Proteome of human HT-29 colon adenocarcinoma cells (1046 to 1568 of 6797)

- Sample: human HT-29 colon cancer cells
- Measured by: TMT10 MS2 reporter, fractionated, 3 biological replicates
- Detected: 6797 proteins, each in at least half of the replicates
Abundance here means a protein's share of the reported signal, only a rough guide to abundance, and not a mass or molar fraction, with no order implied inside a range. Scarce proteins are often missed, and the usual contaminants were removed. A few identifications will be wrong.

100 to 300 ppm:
- AARS2
- ABCC4
- ABCD3
- ABR
- ACAA1
- ACAA2
- ACADM
- ACAT2
- ACBD5
- ACO2
- ACSL3
- ACTL6A
- ADAM10
- ADRM1
- ADSL
- AGPS
- AGR2
- AK1
- AKR7A2
- ALDH16A1
- ALDH3A2
- ALDH4A1
- ALDH9A1
- ALYREF
- ANP32B
- ANXA7
- AP2M1
- ARFGAP3
- ARFGEF1
- ARFGEF2
- ARFIP1
- ARGLU1
- ARHGAP23
- ARHGEF16
- ARHGEF7
- ARPC5
- ARVCF
- ATG3
- ATL3
- ATP5PD
- ATP6V1A
- BAZ1A
- BAZ2A
- BMS1
- BUB1B
- BUB3
- BUD31
- C7orf25
- CAB39
- CALU
- CAMK2D
- CAPN2
- CAPZA1
- CBR1
- CCAR2
- CCDC124
- CCDC47
- CCDC88C
- CD55
- CDC42BPB
- CDK1
- CDK11B
- CDK5RAP2
- CENPE
- CENPH
- CEP290
- CETN2
- CHD2
- CHMP1A
- CHMP4B
- CIAPIN1
- CIP2A
- CLASP1
- CLIC1
- CLPX
- CMPK1
- CNOT2
- CNOT3
- CNP
- COG1
- COLGALT1
- COPS3
- COPS4
- CORO7
- COX4I1
- CPSF1
- CPSF2
- CPSF6
- CPSF7
- CPT1A
- CPT2
- CRIP2
- CRNKL1
- CRYBG3
- CRYZ
- CTNNBL1
- CTSZ
- CTTNBP2NL
- CUL2
- CUL4A
- CUL5
- CWC27
- CYFIP1
- DAB2IP
- DCPS
- DDX10
- DDX19A
- DDX24
- DDX54
- DDX55
- DEK
- DHFR
- DHX36
- DHX38
- DLG1
- DLGAP5
- DNAJB1
- DRAP1
- DSC2
- DYNC1LI2
- EEF1B2
- EFHD2
- EHBP1L1
- EIF1AX
- EIF2B3
- EIF2S3/EIF2S3B
- EIF3E
- EIF3F
- EIF3G
- EIF3I
- EIF3L
- EIF5A/EIF5AL1
- EIF6
- ELAC2
- ELOA
- EP400
- EPHB4
- EPS15L1
- ERBIN
- ERH
- ERP29
- ERP44
- ESRP1
- ESYT1
- ETF1
- ETHE1
- EWSR1
- EXOC1
- EXOC4
- EXOC8
- FABP5
- FAF1
- FAM136A
- FAM83B
- FAM91A1
- FHL2
- FKBP15
- FLOT1
- FLOT2
- FOXK1
- FTSJ3
- FUBP3
- G3BP1
- GALNT2
- GALNT3
- GAPVD1
- GDF15
- GFUS
- GLYR1
- GNB1L
- GNB2
- GNL2
- GNL3L
- GOLM1
- GOLPH3
- GOT1
- GOT2
- GPATCH4
- GPATCH8
- GRB2
- GRIPAP1
- GRN
- GRPEL1
- GRSF1
- GSTP1
- GTF2F2
- GYS1
- H1-0
- H1-3
- HBS1L
- HDGFL2
- HEBP2
- HELLS
- HERC2
- HLA-A
- HM13
- HMBS
- HMGA1
- HNRNPH2
- HSD17B10
- HSPA14
- HTATIP2
- IGF2BP2
- IKBKG
- ILKAP
- IMPA1
- IMPDH1
- INCENP
- IPO9
- ITGA2
- IVNS1ABP
- IWS1
- JMJD1C
- KIF14
- KIF15
- KIF1A
- KIF1B
- KIF2A
- KIF2C
- KIF3B
- KNL1
- KPNA2
- LACTB2
- LARP4
- LARP4B
- LARP7
- LGALS3
- LLGL2
- LONP1
- LRP1
- LRP8
- LRRC40
- LSR
- LTN1
- LUC7L3
- LYPLA2
- LZTFL1
- MAGED2
- MAGI3
- MARCKS
- MAT2A
- MEPCE
- MESD
- MIPEP
- MLH1
- MMTAG2
- MOB4
- MOGS
- MORF4L2
- MPHOSPH10
- MPRIP
- MRPL1
- MRPL46
- MRPL47
- MRPS15
- MRPS5
- MRTO4
- MTAP
- MTHFD1L
- MTOR
- MTPAP
- MTPN
- MYO1D
- MYO1E
- MYO5B
- MYO9B
- NAA50
- NBN
- NCKAP1
- NCOA5
- NCOR2
- NDC80
- NEDD8
- NELFA
- NFXL1
- NHERF2
- NIT2
- NMT1
- NOA1
- NOC2L
- NOL10
- NOL11
- NOM1
- NOP53
- NOP56
- NSFL1C
- NUCB1
- NUFIP2
- NUP107
- NUP50
- NUP88
- NVL
- NXF1
- OCRL
- OGT
- OLA1
- OSBPL8
- OXR1
- P4HA1
- PAF1
- PARN
- PBDC1
- PCM1
- PCYT2
- PDCD4
- PDCD5
- PDHB
- PFDN6
- PFKM
- PFN2
- PGAM5
- PGM2
- PHF14
- PHF5A
- PHF6
- PICALM
- PLAA
- PLEKHA5
- PLEKHA7
- PLIN3
- PML
- PMPCA
- PNKP
- POLA1
- POLDIP3
- POLR1E
- PPA2
- PPID
- PPIE
- PPIG
- PPIL4
- PPME1
- PPP1CA
- PPP1R10
- PPP2R5D
- PPP3CA
- PPP6R3
- PRKAA1
- PRKCD
- PRPF19
- PRPF31
- PRPF4
- PSAT1
- PSMA7
- PSMB7
- PSMC4
- PSMD13
- PSMD14
- PSME3IP1
- PSME4
- PTCD3
- PTGES3
- PTGR1
- PTK2
- PTK7
- PTMA
- PTPN1
- PTPRK
- PUS1
- PUS7
- PXN
- QSER1
- RAB10
- RAB21
- RABEP1
- RABEP2
- RAC1
- RACK1
- RAI14
- RBM12
- RBM22
- RBM27
- RBM3
- RBM34
- RBM39
- RBM4
- RBM6
- RECQL
- REXO2
- RNPEP
- RPE/RPEL1
- RPL12
- RPL13A
- RPL15
- RPL18A
- RPL19
- RPL23
- RPL28
- RPL32
- RPL35A
- RPL36A
- RPL37
- RPL7
- RPLP2
- RPRD1B
- RPRD2
- RPS11
- RPS13
- RPS15A
- RPS17
- RPS2
- RPS20
- RPS21
- RPS28
- RPS6KA1
- RPS7
- RPS9
- RRP1B
- RRP9
- RSBN1L
- S100P
- SAP18
- SCFD1
- SCYL1
- SEC23B
- SEH1L
- SEPTIN10
- SERF2
- SERPINH1
- SETX
- SGPL1
- SGTA
- SH3BGRL3
- SH3GL1
- SH3GLB2
- SLC12A7
- SLC25A13
- SLC4A2
- SLU7
- SMG1
- SMS
- SMU1
- SNRPA1
- SNRPD2
- SNX12
- SNX2
- SNX6
- SPTBN2
- SPTLC1
- SPTLC2
- SPTY2D1
- SRGAP2/SRGAP2B
- SRP14
- SRRM1
- SRSF9
- SSH3
- SSR3
- STXBP2
- SUB1
- SUN1
- SURF6
- SWAP70
- SYAP1
- SYNRG
- TACC3
- TANK
- TARDBP
- TBC1D15
- TBCE
- TBL1XR1
- TBL2
- TBL3
- TGM2
- THOC1
- THOC5
- THUMPD1
- TIAL1
- TIMM44
- TKFC
- TMEM214
- TNPO1
- TOMM40
- TPD52
- TPM4
- TRA2B
- TRIP13
- TRMT10C
- TSFM
- TSNAX
- TTF2
- TTLL12
- TUBA4A
- TUBGCP3
- TWF2
- U2AF1
- UBAP2
- UBE2K
- UBE2O
- UBE2V1
- UBE3A
- UBE4B
- UBR5
- UCHL3
- UCHL5
- UMPS
- UPF3B
- UQCRB
- USP16
- USP36
- USP47
- USP48
- UTP20
- VPS13C
- VPS36
- VPS52
- WASF2
- WDR11
- WDR43
- WDR44
- XAB2
- XPO1
- XRCC1
- YME1L1
- YTHDC1
- YTHDC2
- YTHDF2
- ZC3H13
- ZC3H14
- ZFC3H1
- ZMYM4
- ZNF185
- ZNF622
- ZPR1